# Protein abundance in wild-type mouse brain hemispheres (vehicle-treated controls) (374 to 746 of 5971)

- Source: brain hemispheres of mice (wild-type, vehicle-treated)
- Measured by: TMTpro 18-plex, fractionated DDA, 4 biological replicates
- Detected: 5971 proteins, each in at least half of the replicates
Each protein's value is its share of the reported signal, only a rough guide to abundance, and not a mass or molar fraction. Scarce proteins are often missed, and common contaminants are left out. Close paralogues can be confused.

- Ppp2r2a  0.056%
- Dpysl5  0.056%
- Samm50  0.056%
- Gphn  0.056%
- Slc25a22  0.056%
- Vdac2  0.055%
- Cbr1  0.055%
- Pi4ka  0.055%
- Omp  0.055%
- Eea1  0.055%
- Hp1bp3  0.055%
- Asap2  0.055%
- Eef1g  0.055%
- Blmh  0.055%
- Add1  0.055%
- Ndufa8  0.054%
- Akr1b1  0.054%
- Actn2  0.054%
- Cct7  0.054%
- Trim28  0.054%
- Rdx  0.054%
- Nrxn1  0.054%
- Hpcal1  0.054%
- Pvalb  0.054%
- Lmnb1  0.053%
- Ddx5  0.053%
- Epb41l2  0.053%
- Eprs1  0.053%
- Fabp3  0.053%
- Phf24  0.053%
- Rpl6  0.053%
- Rps3  0.053%
- Myh11  0.053%
- Lrpprc  0.053%
- Gls  0.053%
- Gpm6a  0.053%
- Clta  0.053%
- Ddb1  0.052%
- Oxr1  0.052%
- Cntnap1  0.052%
- Srgap3  0.052%
- Ndufv3  0.052%
- Ap3d1  0.052%
- Rpl4  0.052%
- Prdx1  0.052%
- Yars1  0.052%
- Sfpq  0.052%
- Itpa  0.052%
- Pdcd6ip  0.052%
- Ahcyl2  0.052%
- Ube2n  0.051%
- Pea15  0.051%
- Psmd1  0.051%
- Rph3a  0.051%
- Slc4a4  0.051%
- Anxa5  0.051%
- Dpysl4  0.051%
- Madd  0.051%
- Phb2  0.051%
- Sptbn4  0.051%
- Pgm2l1  0.051%
- Sirpa  0.05%
- Cct4  0.05%
- Rpn1  0.05%
- Rab11b  0.05%
- Bcan  0.05%
- Camkv  0.05%
- Dhx9  0.05%
- Lonp1  0.05%
- Trim2  0.049%
- Arpc1a  0.049%
- Klc1  0.049%
- Pfn2  0.049%
- Sirt2  0.049%
- Rala  0.049%
- Ptpn11  0.048%
- Cox6b1  0.048%
- Rtcb  0.048%
- Aldh5a1  0.048%
- Cpne6  0.048%
- Syn2  0.048%
- Dnm3  0.048%
- Aak1  0.048%
- Actr3b  0.048%
- Lrrc7  0.048%
- Cct6a  0.048%
- Pak1  0.048%
- Lap3  0.048%
- Septin3  0.048%
- Ndufa5  0.048%
- Sfxn3  0.048%
- Rps6ka1  0.048%
- Myh14  0.048%
- Cttn  0.048%
- Vps26b  0.048%
- Ncdn  0.047%
- Ywhah  0.047%
- Gpd1  0.047%
- Flna  0.047%
- Rab2a  0.047%
- Septin4  0.047%
- Myo6  0.047%
- Pcp4  0.047%
- Hnrnpm  0.047%
- Me1  0.047%
- Csnk2a1  0.047%
- Atp5f1c  0.047%
- Nap1l1  0.047%
- Dpysl3  0.047%
- Ptprs  0.046%
- Psat1  0.046%
- Idh1  0.046%
- Gsn  0.046%
- Ppp1r9b  0.046%
- Echs1  0.046%
- Eif5a  0.046%
- Ahsa1  0.046%
- Flot1  0.046%
- Ahcy  0.046%
- Tpd52l2  0.045%
- Pals2  0.045%
- Shank3  0.045%
- Pfkl  0.045%
- Psd3  0.045%
- Rps9  0.045%
- Abr  0.045%
- Vapa  0.045%
- Ogt  0.045%
- Psip1  0.045%
- Cryz  0.045%
- Plxna4  0.045%
- Dync1li1  0.045%
- Ppa2  0.044%
- Phgdh  0.044%
- Txn2  0.044%
- Tcp1  0.044%
- Gnaq  0.044%
- Dnaja2  0.044%
- Psmd3  0.044%
- Ddx3x/D1Pas1  0.044%
- Sugt1  0.044%
- Sgip1  0.043%
- Cdc42bpb  0.043%
- Dnajc6  0.043%
- Prdx2  0.043%
- Aldh1a1  0.043%
- Gk  0.043%
- Tubb3  0.043%
- Lamb2  0.043%
- Tpt1  0.043%
- Iars2  0.043%
- Capzb  0.043%
- G3bp2  0.043%
- Rpl11  0.043%
- Ube2l3  0.043%
- Cox4i1  0.043%
- Iqsec2  0.043%
- Vps13c  0.043%
- Map4  0.043%
- Usp7  0.043%
- Mtor  0.043%
- Hmgb1  0.043%
- Ehd1  0.043%
- Ktn1  0.043%
- Ganab  0.043%
- Rap1gds1  0.043%
- Mapre2  0.043%
- Psap  0.043%
- Clip1  0.042%
- Ran  0.042%
- Septin11  0.042%
- Idh2  0.042%
- Coro1c  0.042%
- Ermn  0.042%
- Ndufs3  0.042%
- Slc25a11  0.042%
- Atp5mg  0.042%
- Pcca  0.042%
- Aco1  0.042%
- Ehd3  0.042%
- Pip5k1c  0.042%
- Cct2  0.042%
- Mpp2  0.042%
- Hnrnpc  0.042%
- Kif5c  0.042%
- Prpf8  0.042%
- Prkar2b  0.041%
- Gripap1  0.041%
- Copb1  0.041%
- Agl  0.041%
- Actr1b  0.041%
- Shank1  0.041%
- Prkcg  0.041%
- Rab10  0.041%
- Cadm3  0.041%
- Hapln1  0.041%
- Dnaja1  0.041%
- Copa  0.041%
- Hnrnpr  0.041%
- Arhgef2  0.041%
- Rpl23a  0.041%
- Acsl6  0.041%
- Kpnb1  0.041%
- Lasp1  0.04%
- Cdc42  0.04%
- Park7  0.04%
- Trio  0.04%
- Pdhx  0.04%
- Psma1  0.04%
- Vat1  0.04%
- Acadl  0.04%
- Nampt  0.04%
- Nrxn3  0.04%
- Uggt1  0.04%
- Akap5  0.04%
- Fth1  0.04%
- Flot2  0.04%
- Por  0.04%
- Septin9  0.04%
- Hspg2  0.04%
- Abi2  0.04%
- Ctsd  0.04%
- Opcml  0.04%
- Cul1  0.04%
- Strap  0.04%
- Eef1b  0.04%
- G6pdx  0.04%
- Ahnak  0.04%
- Wdr7  0.04%
- Hspa1a/Hspa1b  0.039%
- Plaa  0.039%
- Slc12a2  0.039%
- Fgf12  0.039%
- Atic  0.039%
- Rps8  0.039%
- Unc13a  0.039%
- Syt17  0.039%
- Tf  0.039%
- Adss1  0.039%
- Rps3a  0.039%
- Vapb  0.039%
- Ndufs7  0.039%
- Ddx39b  0.039%
- Camk4  0.039%
- Akap12  0.039%
- Rps27a  0.039%
- Psmd2  0.039%
- Vars1  0.039%
- Auh  0.039%
- Uso1  0.038%
- Naca  0.038%
- Cul3  0.038%
- Pin1  0.038%
- Cryab  0.038%
- Exoc2  0.038%
- Ptpa  0.038%
- Gas7  0.038%
- Cops4  0.038%
- Ubr4  0.038%
- Huwe1  0.038%
- Prdx3  0.038%
- Mapre3  0.038%
- Apoe  0.038%
- Sv2b  0.037%
- Cops6  0.037%
- Acyp1  0.037%
- Ugp2  0.037%
- Cops2  0.037%
- Ctbp1  0.037%
- Tln1  0.037%
- Grin1  0.037%
- Eef1d  0.037%
- Acad9  0.037%
- Stmn2  0.037%
- Synpo  0.037%
- Psmc2  0.037%
- Snap91  0.037%
- Mthfd1  0.037%
- Ppp1r7  0.037%
- Calb1  0.036%
- Rplp2  0.036%
- Dctn2  0.036%
- Acsbg1  0.036%
- Gars1  0.036%
- Dynlrb1  0.036%
- Snrnp200  0.036%
- Rab3gap2  0.036%
- Sbf1  0.036%
- Shank2  0.036%
- Atp2b4  0.036%
- Slc8a1  0.036%
- Acot9/Acot10  0.036%
- Syp  0.036%
- Hsd17b10  0.036%
- Skp1  0.036%
- Cpe  0.036%
- Ppif  0.036%
- Cend1  0.036%
- Phb1  0.036%
- Gmps  0.036%
- Uqcrb  0.036%
- Lamc1  0.035%
- Rpl10a  0.035%
- Bdh1  0.035%
- Ndufv2  0.035%
- Hnrnpul2  0.035%
- Snd1  0.035%
- Serpinb6  0.035%
- Ppp2r5e  0.035%
- Cit  0.035%
- Hnrnpa3  0.035%
- Clasp2  0.035%
- Inpp4a  0.035%
- Git1  0.035%
- Ahcyl1  0.035%
- Hdlbp  0.035%
- Myl6  0.035%
- Psmd11  0.035%
- Lnpk  0.035%
- Psmc5  0.035%
- Cox6c  0.035%
- Psmc1  0.035%
- Twf1  0.035%
- Clip2  0.035%
- Pacs1  0.034%
- Glod4  0.034%
- Kcna2  0.034%
- Aldh1b1  0.034%
- Dcaf6  0.034%
- Rasal1  0.034%
- Rims1  0.034%
- Pafah1b1  0.034%
- Stam  0.034%
- Capn2  0.034%
- Pdpk1  0.034%
- Eif3l  0.034%
- Ppp5c  0.034%
- Rpl3  0.034%
- Hexb  0.034%
- Hdgf  0.034%
- Gna13  0.033%
- Dguok  0.033%
- Ptk2b  0.033%
- Ncan  0.033%
- Arfgap1  0.033%
- Mag  0.033%
- Atp6v1g2  0.033%
- Atl1  0.033%
- Acaa2  0.033%
- Cntnap2  0.033%
- Wdr37  0.033%
- Htt  0.033%
- Ndufa3  0.033%
- Thop1  0.033%
- Psma4  0.033%
- Ndrg3  0.033%
- Aifm1  0.033%
- Usp14  0.033%
- H1-0  0.033%
- Sacm1l  0.033%
- Sfxn5  0.033%
- Ube2o  0.032%
- Rgs7  0.032%
- Nherf1  0.032%
- Rack1  0.032%
- Tbca  0.032%
- Relch  0.032%
- Ak3  0.032%
- Dpp3  0.032%
- Etfdh  0.032%
- Snx12  0.032%
- Ap1m1  0.032%
- Bphl  0.032%